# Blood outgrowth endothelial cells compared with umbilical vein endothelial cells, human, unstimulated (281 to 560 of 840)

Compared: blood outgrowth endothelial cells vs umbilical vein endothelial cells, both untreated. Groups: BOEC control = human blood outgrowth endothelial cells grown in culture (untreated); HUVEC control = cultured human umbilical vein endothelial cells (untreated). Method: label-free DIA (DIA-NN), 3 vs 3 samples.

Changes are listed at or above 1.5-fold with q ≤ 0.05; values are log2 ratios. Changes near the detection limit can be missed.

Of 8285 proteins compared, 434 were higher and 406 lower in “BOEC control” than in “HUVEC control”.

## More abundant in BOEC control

| Symbol | Accession | Log2 fold change |
| --- | --- | --- |
| EPHA2 | P29317 | +1.4 |
| MAP7D3 | Q8IWC1 | +1.4 |
| HECW2 | Q9P2P5 | +1.4 |
| RAC2 | P15153 | +1.3 |
| POFUT2 | Q9Y2G5 | +1.3 |
| WARS1 | P23381 | +1.3 |
| DLC1 | Q96QB1 | +1.3 |
| SNED1 | Q8TER0 | +1.3 |
| ENG | P17813 | +1.3 |
| APLP2 | Q06481 | +1.3 |
| MICALL2 | Q8IY33 | +1.3 |
| C3 | P01024 | +1.3 |
| PPP3R1 | P63098 | +1.3 |
| ITGAV | P06756 | +1.3 |
| PPP2R5B | Q15173 | +1.3 |
| ABCG1 | P45844 | +1.3 |
| DIAPH2 | O60879 | +1.3 |
| ABLIM3 | O94929 | +1.3 |
| CRIM1 | Q9NZV1 | +1.3 |
| CALM1/CALM2/CALM3 | P0DP23 | +1.3 |
| CD55 | P08174 | +1.3 |
| TSPO | P30536 | +1.3 |
| GRN | P28799 | +1.3 |
| WFS1 | O76024 | +1.3 |
| YIPF5 | Q969M3 | +1.3 |
| TPK1 | Q9H3S4 | +1.3 |
| PDIA5 | Q14554 | +1.3 |
| MXRA7 | P84157 | +1.3 |
| NUAK1 | O60285 | +1.3 |
| TINAGL1 | Q9GZM7 | +1.2 |
| PLGRKT | Q9HBL7 | +1.2 |
| ALCAM | Q13740 | +1.2 |
| SQOR | Q9Y6N5 | +1.2 |
| GLIPR2 | Q9H4G4 | +1.2 |
| POTEJ | P0CG39 | +1.2 |
| PHLDB2 | Q86SQ0 | +1.2 |
| RDH10 | Q8IZV5 | +1.2 |
| DKK1 | O94907 | +1.2 |
| ANO10 | Q9NW15 | +1.2 |
| NT5C2 | P49902 | +1.2 |
| MICAL2 | O94851 | +1.2 |
| APOE | P02649 | +1.2 |
| P4HB | P07237 | +1.2 |
| PDLIM2 | Q96JY6 | +1.2 |
| UPP1 | Q16831 | +1.2 |
| CTSZ | Q9UBR2 | +1.2 |
| VKORC1L1 | Q8N0U8 | +1.2 |
| RRAS | P10301 | +1.2 |
| YIPF4 | Q9BSR8 | +1.2 |
| FLNC | Q14315 | +1.2 |
| TPP1 | O14773 | +1.2 |
| FUCA2 | Q9BTY2 | +1.1 |
| IKBIP | Q70UQ0 | +1.1 |
| PAWR | Q96IZ0 | +1.1 |
| BPHL | Q86WA6 | +1.1 |
| SERPING1 | P05155 | +1.1 |
| EVA1A | Q9H8M9 | +1.1 |
| FKBP11 | Q9NYL4 | +1.1 |
| ATP6V0C | P27449 | +1.1 |
| CCPG1 | Q9ULG6 | +1.1 |
| JAG1 | P78504 | +1.1 |
| OSBPL3 | Q9H4L5 | +1.1 |
| PRKAB1 | Q9Y478 | +1.1 |
| P3H2 | Q8IVL5 | +1.1 |
| CNN2 | Q99439 | +1.1 |
| ARHGAP18 | Q8N392 | +1.1 |
| DHRS7 | Q9Y394 | +1.1 |
| BAK1 | Q16611 | +1.1 |
| SLC33A1 | O00400 | +1.1 |
| CDC42EP5 | Q6NZY7 | +1.1 |
| LTBP2 | Q14767 | +1.1 |
| PCDH1 | Q08174 | +1.1 |
| CARS2 | Q9HA77 | +1.1 |
| LNX2 | Q8N448 | +1.1 |
| MYO6 | Q9UM54 | +1.1 |
| EHHADH | Q08426 | +1.1 |
| PYCR1 | P32322 | +1.1 |
| GPRIN1 | Q7Z2K8 | +1.1 |
| GDF15 | Q99988 | +1.1 |
| EMP3 | P54852 | +1.1 |
| GRAP | Q13588 | +1.1 |
| TUBB2A/TUBB2B | Q13885 | +1.1 |
| CALD1 | Q05682 | +1.1 |
| GNPTG | Q9UJJ9 | +1.1 |
| HABP2 | Q14520 | +1.1 |
| SEMA6B | Q9H3T3 | +1.1 |
| SLC25A24 | Q6NUK1 | +1.1 |
| MYO1D | O94832 | +1.1 |
| RAB33B | Q9H082 | +1.1 |
| PGRMC2 | O15173 | +1.1 |
| MID1 | O15344 | +1.1 |
| ZYX | Q15942 | +1.0 |
| CAV2 | P51636 | +1.0 |
| TIGAR | Q9NQ88 | +1.0 |
| PRKAA2/PRKAA1 | P54646 | +1.0 |
| PDLIM7 | Q9NR12 | +1.0 |
| FKBP1A | P62942 | +1.0 |
| HCLS1 | P14317 | +1.0 |
| STARD13 | Q9Y3M8 | +1.0 |
| SLC9A1 | P19634 | +1.0 |
| NMT2 | O60551 | +1.0 |
| SH3KBP1 | Q96B97 | +1.0 |
| ARHGAP29 | Q52LW3 | +1.0 |
| PAFAH2 | Q99487 | +1.0 |
| RHBDF1 | Q96CC6 | +1.0 |
| ELOVL1 | Q9BW60 | +1.0 |
| RPL18A | Q02543 | +1.0 |
| CYB5R1 | Q9UHQ9 | +1.0 |
| PDP1 | Q9P0J1 | +1.0 |
| FAH | P16930 | +1.0 |
| DPP7 | Q9UHL4 | +1.0 |
| LACTB | P83111 | +1.0 |
| HGFAC | Q04756 | +1.0 |
| MBNL2 | Q5VZF2 | +1.0 |
| PNPLA6 | Q8IY17 | +1.0 |
| CKAP4 | Q07065 | +1.0 |
| VAT1 | Q99536 | +1.0 |
| ADA | P00813 | +1.0 |
| PON2 | Q15165 | +1.0 |
| LSS | P48449 | +1.0 |
| IDUA | P35475 | +1.0 |
| TMEM87B | Q96K49 | +1.0 |
| POTEF/POTEI/ACTB/… | A5A3E0 | +1.0 |
| SH3BP4 | Q9P0V3 | +1.0 |
| RALGPS2 | Q86X27 | +1.0 |
| PEX11B | O96011 | +1.0 |
| PPP1R13L | Q8WUF5 | +0.9 |
| TMEM30A | Q9NV96 | +0.9 |
| PXDC1 | Q5TGL8 | +0.9 |
| BCAT2 | O15382 | +0.9 |
| FAM171A1 | Q5VUB5 | +0.9 |
| DNAJC1 | Q96KC8 | +0.9 |
| PLA2G15 | Q8NCC3 | +0.9 |
| S100A6 | P06703 | +0.9 |
| CD81 | P60033 | +0.9 |
| STK10 | O94804 | +0.9 |
| ANO6 | Q4KMQ2 | +0.9 |
| GALNT2 | Q10471 | +0.9 |
| MYO1G/MYO1D | B0I1T2 | +0.9 |
| LXN | Q9BS40 | +0.9 |

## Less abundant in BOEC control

| Gene | Accession | Log2 fold change |
| --- | --- | --- |
| ASRGL1 | Q7L266 | -1.1 |
| POLD1 | P28340 | -1.1 |
| DDX39A | O00148 | -1.1 |
| FRG1 | Q14331 | -1.1 |
| RAB11FIP1 | Q6WKZ4 | -1.1 |
| C1D | Q13901 | -1.1 |
| POT1 | Q9NUX5 | -1.1 |
| STON1 | Q9Y6Q2 | -1.1 |
| EYA3 | Q99504 | -1.1 |
| SUPT16H | Q9Y5B9 | -1.1 |
| MSH6 | P52701 | -1.1 |
| PHF20L1 | A8MW92 | -1.1 |
| TPM2 | P07951 | -1.1 |
| C8orf33 | Q9H7E9 | -1.1 |
| RBMX2 | Q9Y388 | -1.1 |
| TBL1XR1 | Q9BZK7 | -1.1 |
| HDAC3 | O15379 | -1.0 |
| PDS5B | Q9NTI5 | -1.0 |
| ZNF280C | Q8ND82 | -1.0 |
| BEND3 | Q5T5X7 | -1.0 |
| DPF2 | Q92785 | -1.0 |
| PARP1 | P09874 | -1.0 |
| KMT2A | Q03164 | -1.0 |
| MAGOH/MAGOHB | P61326 | -1.0 |
| TBPL1 | P62380 | -1.0 |
| ZNF384 | Q8TF68 | -1.0 |
| CACYBP | Q9HB71 | -1.0 |
| BMX | P51813 | -1.0 |
| EMG1 | Q92979 | -1.0 |
| SEMA4C | Q9C0C4 | -1.0 |
| BCL7A | Q4VC05 | -1.0 |
| HSPA12B | Q96MM6 | -1.0 |
| WDR3 | Q9UNX4 | -1.0 |
| TDP1 | Q9NUW8 | -1.0 |
| NEK9 | Q8TD19 | -1.0 |
| XRCC1 | P18887 | -1.0 |
| BRD2 | P25440 | -1.0 |
| SMC6 | Q96SB8 | -1.0 |
| CEP43 | O95684 | -1.0 |
| CHLSN | Q9BRJ6 | -1.0 |
| GTF3C3 | Q9Y5Q9 | -1.0 |
| TRMT6 | Q9UJA5 | -1.0 |
| NSMCE4A | Q9NXX6 | -1.0 |
| TUBGCP5 | Q96RT8 | -1.0 |
| EED | O75530 | -1.0 |
| TRMT61A | Q96FX7 | -1.0 |
| ZNF318 | Q5VUA4 | -1.0 |
| CXXC1 | Q9P0U4 | -1.0 |
| ODF2 | Q5BJF6 | -1.0 |
| SIN3A | Q96ST3 | -1.0 |
| CREB1 | P16220 | -1.0 |
| RREB1 | Q92766 | -1.0 |
| CTBP2 | P56545 | -1.0 |
| MAP3K20 | Q9NYL2 | -0.9 |
| TAF6 | P49848 | -0.9 |
| USP3 | Q9Y6I4 | -0.9 |
| MSH2 | P43246 | -0.9 |
| ZNF687 | Q8N1G0 | -0.9 |
| PSIP1 | O75475 | -0.9 |
| CWC22 | Q9HCG8 | -0.9 |
| RCOR1 | Q9UKL0 | -0.9 |
| THOC7 | Q6I9Y2 | -0.9 |
| ZMYM2 | Q9UBW7 | -0.9 |
| CREBBP | Q92793 | -0.9 |
| PHF21A | Q96BD5 | -0.9 |
| WDR75 | Q8IWA0 | -0.9 |
| NIPBL | Q6KC79 | -0.9 |
| KCTD12 | Q96CX2 | -0.9 |
| MAF1 | Q9H063 | -0.9 |
| PNISR | Q8TF01 | -0.9 |
| RPL30 | P62888 | -0.9 |
| PRPF38A | Q8NAV1 | -0.9 |
| EHMT2 | Q96KQ7 | -0.9 |
| ZMYM3 | Q14202 | -0.9 |
| RAD21 | O60216 | -0.9 |
| CLEC14A | Q86T13 | -0.9 |
| ASH2L | Q9UBL3 | -0.9 |
| SMARCB1 | Q12824 | -0.9 |
| NABP2 | Q9BQ15 | -0.9 |
| RFX1 | P22670 | -0.9 |
| PPP4R3B | Q5MIZ7 | -0.9 |
| YJU2 | Q9BW85 | -0.9 |
| RXRB | P28702 | -0.9 |
| H2BC20P/H2BC19P | Q6DN03 | -0.9 |
| ARID2 | Q68CP9 | -0.9 |
| SAMD1 | Q6SPF0 | -0.9 |
| PRPS2/PRPS1 | P11908 | -0.9 |
| UTP3 | Q9NQZ2 | -0.8 |
| RRP1 | P56182 | -0.8 |
| SCAF8 | Q9UPN6 | -0.8 |
| THOC2 | Q8NI27 | -0.8 |
| KDM3B | Q7LBC6 | -0.8 |
| SAAL1 | Q96ER3 | -0.8 |
| SMC1A | Q14683 | -0.8 |
| CHD3 | Q12873 | -0.8 |
| LIG3 | P49916 | -0.8 |
| THEM6 | Q8WUY1 | -0.8 |
| CHD1L | Q86WJ1 | -0.8 |
| SMARCD1 | Q96GM5 | -0.8 |
| WRNIP1 | Q96S55 | -0.8 |
| GMPR | P36959 | -0.8 |
| DUS3L | Q96G46 | -0.8 |
| ADNP | Q9H2P0 | -0.8 |
| PMS2 | P54278 | -0.8 |
| LRWD1 | Q9UFC0 | -0.8 |
| BAZ1B | Q9UIG0 | -0.8 |
| DIPK2A | Q8NDZ4 | -0.8 |
| KDM5A | P29375 | -0.8 |
| L3MBTL3 | Q96JM7 | -0.8 |
| GTF3C4 | Q9UKN8 | -0.8 |
| EP400 | Q96L91 | -0.8 |
| RPA1 | P27694 | -0.8 |
| USP48 | Q86UV5 | -0.8 |
| MSH3 | P20585 | -0.8 |
| GTF3C2 | Q8WUA4 | -0.8 |
| POLR2H | P52434 | -0.8 |
| DHX38 | Q92620 | -0.8 |
| EXOSC9 | Q06265 | -0.8 |
| GLYR1 | Q49A26 | -0.8 |
| THOC1 | Q96FV9 | -0.8 |
| PAPOLA | P51003 | -0.8 |
| LMNB1 | P20700 | -0.8 |
| SSRP1 | Q08945 | -0.8 |
| WAPL | Q7Z5K2 | -0.8 |
| PBRM1 | Q86U86 | -0.8 |
| XRCC5 | P13010 | -0.8 |
| DHX8 | Q14562 | -0.8 |
| PLA2G4A | P47712 | -0.8 |
| COX7A2 | P14406 | -0.8 |
| SDCBP | O00560 | -0.8 |
| CMTM3 | Q96MX0 | -0.8 |
| XAB2 | Q9HCS7 | -0.8 |
| RBBP5 | Q15291 | -0.8 |
| WDR5 | P61964 | -0.8 |
| SMC3 | Q9UQE7 | -0.8 |
| FKBP5 | Q13451 | -0.8 |
| SMU1 | Q2TAY7 | -0.8 |
| H1-4/H1-3/H1-2 | P10412 | -0.8 |
| CYP27A1 | Q02318 | -0.8 |
| HDAC2 | Q92769 | -0.8 |